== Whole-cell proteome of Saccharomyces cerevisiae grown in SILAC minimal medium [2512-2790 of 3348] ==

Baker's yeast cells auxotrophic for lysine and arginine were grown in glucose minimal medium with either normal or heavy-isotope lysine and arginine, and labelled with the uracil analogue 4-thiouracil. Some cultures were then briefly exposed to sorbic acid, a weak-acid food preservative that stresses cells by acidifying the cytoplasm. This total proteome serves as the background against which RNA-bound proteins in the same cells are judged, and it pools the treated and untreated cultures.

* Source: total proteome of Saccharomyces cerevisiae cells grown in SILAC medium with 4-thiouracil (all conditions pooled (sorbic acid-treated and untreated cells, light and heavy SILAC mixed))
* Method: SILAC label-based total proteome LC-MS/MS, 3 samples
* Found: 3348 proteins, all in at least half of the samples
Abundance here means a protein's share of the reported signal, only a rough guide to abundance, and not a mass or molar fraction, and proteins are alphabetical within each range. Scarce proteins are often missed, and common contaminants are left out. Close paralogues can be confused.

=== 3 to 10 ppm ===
{"gene": "AEP2", "protein": "ATPase expression protein 2, mitochondrial"}
{"gene": "ALG11", "protein": "GDP-Man:Man(3)GlcNAc(2)-PP-Dol alpha-1,2-mannosyltransferase"}
{"gene": "ALT2", "protein": "Inactive alanine aminotransferase"}
{"gene": "ANT1", "protein": "Peroxisomal adenine nucleotide transporter 1"}
{"gene": "APM1", "protein": "AP-1 complex subunit mu-1-I"}
{"gene": "APS1", "protein": "AP-1 complex subunit sigma-1"}
{"gene": "BDP1", "protein": "Transcription factor TFIIIB component B''"}
{"gene": "BEM1", "protein": "Bud emergence protein 1"}
{"gene": "BRN1", "protein": "Condensin complex subunit 2"}
{"gene": "CBK1", "protein": "Serine/threonine-protein kinase CBK1"}
{"gene": "CCH1", "protein": "Calcium-channel protein CCH1"}
{"gene": "CDC14", "protein": "Tyrosine-protein phosphatase CDC14"}
{"gene": "CDC8", "protein": "Thymidylate kinase"}
{"gene": "CHS7", "protein": "Chitin synthase export chaperone"}
{"gene": "CMK1", "protein": "Calcium/calmodulin-dependent protein kinase I"}
{"gene": "COQ6", "protein": "Ubiquinone biosynthesis monooxygenase COQ6, mitochondrial"}
{"gene": "CSC1", "protein": "Calcium permeable stress-gated cation channel 1"}
{"gene": "CTK3", "protein": "CTD kinase subunit gamma"}
{"gene": "CYK3", "protein": "Cytokinesis protein 3"}
{"gene": "DBP8", "protein": "ATP-dependent RNA helicase DBP8"}
{"gene": "DOS2", "protein": "Protein DOS2"}
{"gene": "DOT6", "protein": "Transcriptional regulatory protein DOT6"}
{"gene": "DPB4", "protein": "DNA polymerase epsilon subunit D"}
{"gene": "DUF1", "protein": "DUB-associated factor 1"}
{"gene": "DYN1", "protein": "Dynein heavy chain, cytoplasmic"}
{"gene": "EOS1", "protein": "N-glycosylation protein EOS1"}
{"gene": "FAD1", "protein": "Flavin adenine dinucleotide synthase"}
{"gene": "FCF1", "protein": "rRNA-processing protein FCF1"}
{"gene": "FHL1", "protein": "Pre-rRNA-processing protein FHL1"}
{"gene": "FMP42", "protein": "Protein FMP42"}
{"gene": "FRQ1", "protein": "Calcium-binding protein NCS-1"}
{"gene": "GAL11", "protein": "Mediator of RNA polymerase II transcription subunit 15"}
{"gene": "GAP1", "protein": "General amino-acid permease GAP1"}
{"gene": "GPB1", "protein": "Guanine nucleotide-binding protein subunit beta 1"}
{"gene": "GPC1", "protein": "Glycerophosphocholine acyltransferase 1"}
{"gene": "GPM2", "protein": "Phosphoglycerate mutase 2"}
{"gene": "GRX8", "protein": "Glutaredoxin-8"}
{"gene": "GTS1", "protein": "Protein GTS1"}
{"gene": "GYP7", "protein": "GTPase-activating protein GYP7"}
{"gene": "HBT1", "protein": "Protein HBT1"}
{"gene": "HIR2", "protein": "Protein HIR2"}
{"gene": "HSM3", "protein": "DNA mismatch repair protein HSM3"}
{"gene": "ICE2", "protein": "Protein ICE2"}
{"gene": "IRE1", "protein": "Serine/threonine-protein kinase/endoribonuclease IRE1"}
{"gene": "KTR6", "protein": "Mannosyltransferase KTR6"}
{"gene": "LDO16", "protein": "Lipid droplet organization protein LDO16"}
{"gene": "LNP1", "protein": "Endoplasmic reticulum junction formation protein lunapark"}
{"gene": "LRP1", "protein": "Exosome complex protein LRP1"}
{"gene": "MBP1", "protein": "Transcription factor MBP1"}
{"gene": "MDM35", "protein": "Mitochondrial distribution and morphology protein 35"}
{"gene": "MGR3", "protein": "Mitochondrial inner membrane i-AAA protease supercomplex subunit MGR3"}
{"gene": "MIC12", "protein": "MICOS complex subunit MIC12"}
{"gene": "MIT1", "protein": "Transcriptional regulator MIT1"}
{"gene": "MOB2", "protein": "CBK1 kinase activator protein MOB2"}
{"gene": "MPC1", "protein": "Mitochondrial pyruvate carrier 1"}
{"gene": "MRP51", "protein": "Small ribosomal subunit protein bS1m"}
{"gene": "MRPL10", "protein": "Large ribosomal subunit protein uL15m"}
{"gene": "MRPL15", "protein": "Large ribosomal subunit protein mL57"}
{"gene": "MRPL22", "protein": "Large ribosomal subunit protein uL22m"}
{"gene": "MRPL23", "protein": "Large ribosomal subunit protein uL13m"}
{"gene": "MRPL38", "protein": "Large ribosomal subunit protein uL14m"}
{"gene": "MRPL4", "protein": "Large ribosomal subunit protein uL29m"}
{"gene": "MRPL49", "protein": "Large ribosomal subunit protein bL21m"}
{"gene": "MRPL6", "protein": "Large ribosomal subunit protein uL6m"}
{"gene": "MRPL8", "protein": "Large ribosomal subunit protein bL17m"}
{"gene": "MRPS5", "protein": "Small ribosomal subunit protein uS5m"}
{"gene": "NAT2", "protein": "Putative N-terminal acetyltransferase 2"}
{"gene": "NCS2", "protein": "Cytoplasmic tRNA 2-thiolation protein 2"}
{"gene": "NNF2", "protein": "Protein NNF2"}
{"gene": "NPR1", "protein": "Nitrogen permease reactivator protein"}
{"gene": "OPI1", "protein": "Transcriptional repressor OPI1"}
{"gene": "ORC1", "protein": "Origin recognition complex subunit 1"}
{"gene": "ORT1", "protein": "Mitochondrial ornithine transporter 1"}
{"gene": "OXA1", "protein": "Mitochondrial inner membrane protein OXA1"}
{"gene": "PAN3", "protein": "PAN2-PAN3 deadenylation complex subunit PAN3"}
{"gene": "PBP2", "protein": "PAB1-binding protein 2"}
{"gene": "PCL9", "protein": "PHO85 cyclin-9"}
{"gene": "PEX1", "protein": "Peroxisomal ATPase PEX1"}
{"gene": "PHO12", "protein": "Acid phosphatase PHO12"}
{"gene": "PHO23", "protein": "Transcriptional regulatory protein PHO23"}
{"gene": "PIF1", "protein": "ATP-dependent DNA helicase PIF1"}
{"gene": "PIH1", "protein": "Protein interacting with Hsp90 1"}
{"gene": "PKR1", "protein": "V-type ATPase assembly factor PKR1"}
{"gene": "POA1", "protein": "ADP-ribose 1''-phosphate phosphatase"}
{"gene": "POP6", "protein": "Ribonucleases P/MRP protein subunit POP6"}
{"gene": "PRP16", "protein": "Pre-mRNA-splicing factor ATP-dependent RNA helicase PRP16"}
{"gene": "QCR9", "protein": "Cytochrome b-c1 complex subunit 9, mitochondrial"}
{"gene": "RAD3", "protein": "General transcription and DNA repair factor IIH helicase subunit XPD/RAD3"}
{"gene": "RAD5", "protein": "DNA repair protein RAD5"}
{"gene": "REX2", "protein": "Oligoribonuclease, mitochondrial"}
{"gene": "RHB1", "protein": "GTP-binding protein RHB1"}
{"gene": "RIF1", "protein": "Telomere length regulator protein RIF1"}
{"gene": "RIM2", "protein": "Mitochondrial pyrimidine nucleotide transporter RIM2"}
{"gene": "RIM20", "protein": "pH-response regulator protein palA/RIM20"}
{"gene": "RKM1", "protein": "Ribosomal lysine N-methyltransferase 1"}
{"gene": "RLF2", "protein": "Chromatin assembly factor 1 subunit A"}
{"gene": "RRP14", "protein": "Ribosomal RNA-processing protein 14"}
{"gene": "RUD3", "protein": "GRIP domain-containing protein RUD3"}
{"gene": "SAM37", "protein": "Sorting assembly machinery 37 kDa subunit"}
{"gene": "SEC2", "protein": "Rab guanine nucleotide exchange factor SEC2"}
{"gene": "SFT1", "protein": "Protein transport protein SFT1"}
{"gene": "SGM1", "protein": "Protein SGM1"}
{"gene": "SIP5", "protein": "Protein SIP5"}
{"gene": "SKN7", "protein": "Transcription factor SKN7"}
{"gene": "SKY1", "protein": "Serine/threonine-protein kinase SKY1"}
{"gene": "SMM1", "protein": "tRNA-dihydrouridine(20) synthase [NAD(P)+]"}
{"gene": "SPC72", "protein": "Gamma tubulin complex adapter SPC72"}
{"gene": "SPE4", "protein": "Spermine synthase SPE4"}
{"gene": "SPP41", "protein": "Protein SPP41"}
{"gene": "SSQ1", "protein": "Iron-sulfur cluster biogenesis chaperone, mitochondrial"}
{"gene": "SSU1", "protein": "Sulfite efflux pump SSU1"}
{"gene": "STU1", "protein": "Protein STU1"}
{"gene": "SWC4", "protein": "SWR1-complex protein 4"}
{"gene": "SWD2", "protein": "COMPASS component SWD2"}
{"gene": "SWR1", "protein": "Helicase SWR1"}
{"gene": "TBF1", "protein": "Protein TBF1"}
{"gene": "TGL4", "protein": "Triacylglycerol lipase 4"}
{"gene": "TPT1", "protein": "tRNA 2'-phosphotransferase"}
{"gene": "TRE1", "protein": "Uncharacterized protein TRE1"}
{"gene": "TSC3", "protein": "Serine palmitoyltransferase-regulating protein TSC3"}
{"gene": "TY1B-ML1", "protein": "Transposon Ty1-ML1 Gag-Pol polyprotein"}
{"gene": "TY1B-OL", "protein": "Transposon Ty1-OL Gag-Pol polyprotein"}
{"gene": "TYW3", "protein": "tRNA wybutosine-synthesizing protein 3"}
{"gene": "UBC6", "protein": "Ubiquitin-conjugating enzyme E2 6"}
{"gene": "ULP2", "protein": "Ubiquitin-like-specific protease 2"}
{"gene": "UNG1", "protein": "Uracil-DNA glycosylase"}
{"gene": "UTP23", "protein": "rRNA-processing protein UTP23"}
{"gene": "VAR1", "protein": "Small ribosomal subunit protein uS3m"}
{"gene": "VHC1", "protein": "Vacuolar cation-chloride cotransporter 1"}
{"gene": "VPS17", "protein": "Vacuolar protein sorting-associated protein 17"}
{"gene": "VTC5", "protein": "Vacuole transporter chaperone complex subunit 5"}
{"gene": "YBP1", "protein": "YAP1-binding protein 1"}
{"gene": "YCR016W", "protein": "Uncharacterized protein YCR016W"}
{"gene": "YDR061W", "protein": "Uncharacterized ABC transporter ATP-binding protein YDR061W"}
{"gene": "YIP1", "protein": "Protein transport protein YIP1"}
{"gene": "YLL032C", "protein": "KH domain-containing protein YLL032C"}
{"gene": "YOR020W-A", "protein": "Uncharacterized protein YOR020W-A"}
{"gene": "YOR289W", "protein": "Uncharacterized protein YOR289W"}
{"gene": "YOR296W", "protein": "Uncharacterized protein YOR296W"}
{"gene": "YPK2", "protein": "Serine/threonine-protein kinase YPK2/YKR2"}
{"gene": "YPT10", "protein": "GTP-binding protein YPT10"}
{"gene": "YRA2", "protein": "RNA annealing protein YRA2"}
{"gene": "YSC84", "protein": "Protein YSC84"}
{"gene": "ZRG17", "protein": "Protein ZRG17"}

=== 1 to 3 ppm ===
{"gene name": "ABD1", "description": "mRNA cap guanine-N(7) methyltransferase"}
{"gene name": "ADA2", "description": "SAGA complex subunit ADA2"}
{"gene name": "AIM36", "description": "Altered inheritance of mitochondria protein 36, mitochondrial"}
{"gene name": "AIM46", "description": "Altered inheritance of mitochondria protein 46, mitochondrial"}
{"gene name": "ALY2", "description": "Arrestin-related trafficking adapter 3"}
{"gene name": "ARH1", "description": "Probable NADPH:adrenodoxin oxidoreductase, mitochondrial"}
{"gene name": "ASI3", "description": "Probable ERAD-associated E3 ubiquitin-protein ligase ASI1"}
{"gene name": "ATF2", "description": "Alcohol O-acetyltransferase 2"}
{"gene name": "ATG2", "description": "Autophagy-related protein 2"}
{"gene name": "ATG44", "description": "Mitofissin"}
{"gene name": "BCD1", "description": "Box C/D snoRNA protein 1"}
{"gene name": "BOL1", "description": "BolA-like protein 1"}
{"gene name": "BOS1", "description": "Protein transport protein BOS1"}
{"gene name": "BUR2", "description": "Protein BUR2"}
{"gene name": "CAB5", "description": "Dephospho-CoA kinase CAB5"}
{"gene name": "CAF120", "description": "CCR4-NOT transcriptional complex subunit CAF120"}
{"gene name": "CHK1", "description": "Serine/threonine-protein kinase CHK1"}
{"gene name": "COG7", "description": "Conserved oligomeric Golgi complex subunit 7"}
{"gene name": "COQ2", "description": "4-hydroxybenzoate polyprenyltransferase, mitochondrial"}
{"gene name": "CST6", "description": "ATF/CREB activator 2"}
{"gene name": "DBP1", "description": "ATP-dependent RNA helicase DBP1"}
{"gene name": "DEG1", "description": "tRNA pseudouridine(38/39) synthase"}
{"gene name": "EAP1", "description": "Protein EAP1"}
{"gene name": "ECM27", "description": "Protein ECM27"}
{"gene name": "ELF1", "description": "Transcription elongation factor 1"}
{"gene name": "ERD2", "description": "ER lumen protein-retaining receptor"}
{"gene name": "ESF2", "description": "Pre-rRNA-processing protein ESF2"}
{"gene name": "FDC1", "description": "Ferulic acid decarboxylase 1"}
{"gene name": "FMP10", "description": "Uncharacterized mitochondrial membrane protein FMP10"}
{"gene name": "FPS1", "description": "Glycerol uptake/efflux facilitator protein"}
{"gene name": "FRE8", "description": "Probable ferric reductase transmembrane component 8"}
{"gene name": "GCG1", "description": "Glutathione-specific gamma-glutamylcyclotransferase"}
{"gene name": "GPA2", "description": "Guanine nucleotide-binding protein alpha-2 subunit"}
{"gene name": "GWT1", "description": "GPI-anchored wall transfer protein 1"}
{"gene name": "HAL5", "description": "Serine/threonine-protein kinase HAL5"}
{"gene name": "HRD3", "description": "ERAD-associated E3 ubiquitin-protein ligase component HRD3"}
{"gene name": "HSH155", "description": "U2 snRNP component HSH155"}
{"gene name": "HSL7", "description": "Protein arginine N-methyltransferase HSL7"}
{"gene name": "HST2", "description": "NAD-dependent protein deacetylase HST2"}
{"gene name": "IES1", "description": "Ino eighty subunit 1"}
{"gene name": "IES2", "description": "Ino eighty subunit 2"}
{"gene name": "IES4", "description": "Ino eighty subunit 4"}
{"gene name": "IES6", "description": "Chromatin-remodeling complex subunit IES6"}
{"gene name": "IGO2", "description": "mRNA stability protein IGO2"}
{"gene name": "IMG1", "description": "Large ribosomal subunit protein bL19m"}
{"gene name": "IOC2", "description": "ISWI one complex protein 2"}
{"gene name": "IOC4", "description": "ISWI one complex protein 4"}
{"gene name": "ITR2", "description": "Myo-inositol transporter 2"}
{"gene name": "JSN1", "description": "Protein JSN1"}
{"gene name": "LEA1", "description": "U2 small nuclear ribonucleoprotein A'"}
{"gene name": "LTE1", "description": "Guanine nucleotide exchange factor LTE1"}
{"gene name": "LUC7", "description": "Protein LUC7"}
{"gene name": "MCT1", "description": "Malonyl CoA-acyl carrier protein transacylase, mitochondrial"}
{"gene name": "MDR1", "description": "GTPase-activating protein GYP2"}
{"gene name": "MED11", "description": "Mediator of RNA polymerase II transcription subunit 11"}
{"gene name": "MIL1", "description": "Probable lipase MIL1"}
{"gene name": "MRC1", "description": "Mediator of replication checkpoint protein 1"}
{"gene name": "MRPL51", "description": "Large ribosomal subunit protein mL43"}
{"gene name": "MRPS16", "description": "Small ribosomal subunit protein bS16m"}
{"gene name": "MRX12", "description": "MIOREX complex component 12"}
{"gene name": "MSD1", "description": "Aspartate--tRNA ligase, mitochondrial"}
{"gene name": "MXR2", "description": "Peptide methionine sulfoxide reductase 2"}
{"gene name": "NGR1", "description": "Negative growth regulatory protein NGR1"}
{"gene name": "NHP10", "description": "Non-histone protein 10"}
{"gene name": "NHX1", "description": "Endosomal/prevacuolar sodium/hydrogen exchanger"}
{"gene name": "NRK1", "description": "Nicotinamide riboside kinase"}
{"gene name": "OAF1", "description": "Oleate-activated transcription factor 1"}
{"gene name": "OCA2", "description": "Tyrosine-protein phosphatase-like protein OCA2"}
{"gene name": "OCA6", "description": "Putative tyrosine-protein phosphatase OCA6"}
{"gene name": "OPI10", "description": "Protein OPI10"}
{"gene name": "OTU1", "description": "Ubiquitin thioesterase OTU1"}
{"gene name": "PAN2", "description": "PAN2-PAN3 deadenylation complex catalytic subunit PAN2"}
{"gene name": "PBN1", "description": "Protein PBN1"}
{"gene name": "PCF11", "description": "Protein PCF11"}
{"gene name": "PDC2", "description": "Protein PDC2"}
{"gene name": "PDE2", "description": "3',5'-cyclic-nucleotide phosphodiesterase 2"}
{"gene name": "PER1", "description": "Protein PER1"}
{"gene name": "PET123", "description": "Small ribosomal subunit protein mS26"}
{"gene name": "PEX29", "description": "Peroxisomal membrane protein PEX29"}
{"gene name": "PEX8", "description": "Peroxisomal biogenesis factor 8"}
{"gene name": "PHA2", "description": "Probable prephenate dehydratase"}
{"gene name": "PHO87", "description": "Inorganic phosphate transporter PHO87"}
{"gene name": "PMT5", "description": "Dolichyl-phosphate-mannose--protein mannosyltransferase 5"}
{"gene name": "PTC4", "description": "Protein phosphatase 2C homolog 4"}
{"gene name": "RAM1", "description": "Protein farnesyltransferase subunit beta"}
{"gene name": "RCM1", "description": "25S rRNA (cytosine(2278)-C(5))-methyltransferase"}
{"gene name": "RDH54", "description": "DNA repair and recombination protein RDH54"}
{"gene name": "RGD1", "description": "RHO GTPase-activating protein RGD1"}
{"gene name": "RPC53", "description": "DNA-directed RNA polymerase III subunit RPC4"}
{"gene name": "RSM28", "description": "Small ribosomal subunit protein mS46"}
{"gene name": "SAM35", "description": "Sorting assembly machinery 35 kDa subunit"}
{"gene name": "SCY1", "description": "Protein kinase-like protein SCY1"}
{"gene name": "SEC10", "description": "Exocyst complex component SEC10"}
{"gene name": "SET1", "description": "Histone-lysine N-methyltransferase, H3 lysine-4 specific"}
{"gene name": "SET2", "description": "Histone-lysine N-methyltransferase, H3 lysine-36 specific"}
{"gene name": "SIL1", "description": "Nucleotide exchange factor SIL1"}
{"gene name": "SKN1", "description": "Beta-glucan synthesis-associated protein SKN1"}
{"gene name": "SLK19", "description": "Kinetochore protein SLK19"}
{"gene name": "SLN1", "description": "Osmosensing histidine protein kinase SLN1"}
{"gene name": "SLY41", "description": "Uncharacterized transporter SLY41"}
{"gene name": "SMD3", "description": "Small nuclear ribonucleoprotein Sm D3"}
{"gene name": "SMX3", "description": "Small nuclear ribonucleoprotein F"}
{"gene name": "SMY2", "description": "Protein SMY2"}
{"gene name": "SND1", "description": "SRP-independent targeting protein 1"}
{"gene name": "SNX4", "description": "Sorting nexin-4"}
{"gene name": "SPC19", "description": "DASH complex subunit SPC19"}
{"gene name": "SPC25", "description": "Kinetochore protein SPC25"}
{"gene name": "SRN2", "description": "Protein SRN2"}
{"gene name": "STE12", "description": "Protein STE12"}
{"gene name": "THG1", "description": "tRNA(His) guanylyltransferase"}
{"gene name": "TIM22", "description": "Mitochondrial import inner membrane translocase subunit TIM22"}
{"gene name": "TLG1", "description": "t-SNARE affecting a late Golgi compartment protein 1"}
{"gene name": "TPO5", "description": "Polyamine transporter TPO5"}
{"gene name": "UBP13", "description": "Ubiquitin carboxyl-terminal hydrolase 13"}
{"gene name": "UBX7", "description": "UBX domain-containing protein 7"}
{"gene name": "UIP3", "description": "ULP1-interacting protein 3"}
{"gene name": "URK1", "description": "Uridine kinase"}
{"gene name": "VPS3", "description": "Vacuolar protein sorting-associated protein 3"}
{"gene name": "VPS53", "description": "Vacuolar protein sorting-associated protein 53"}
{"gene name": "VPS72", "description": "Vacuolar protein sorting-associated protein 72"}
{"gene name": "XKS1", "description": "Xylulose kinase"}
{"gene name": "YAE1", "description": "Protein YAE1"}
{"gene name": "YCL012C", "description": "UPF0357 protein YCL012C"}
{"gene name": "YDL180W", "description": "Uncharacterized membrane protein YDL180W"}
{"gene name": "YGL159W", "description": "Uncharacterized protein YGL159W"}
{"gene name": "YGR250C", "description": "Uncharacterized RNA-binding protein YGR250C"}
{"gene name": "YHR045W", "description": "Putative uncharacterized protein YHR045W"}
{"gene name": "YJL133C-A", "description": "Uncharacterized protein YJL133C-A"}
{"gene name": "YKL063C", "description": "Uncharacterized protein YKL063C"}
{"gene name": "YLR460C/YCR102C", "description": "Uncharacterized protein YLR460C"}
{"gene name": "YML082W", "description": "Putative cystathionine gamma-synthase YML082W"}
{"gene name": "YMR253C", "description": "Uncharacterized membrane protein YMR253C"}
{"gene name": "YNR048W", "description": "Phospholipid-transporting ATPase accessory subunit CRF1"}
{"gene name": "YPI1", "description": "Type 1 phosphatases regulator YPI1"}
{"gene name": "YSH1", "description": "Endoribonuclease YSH1"}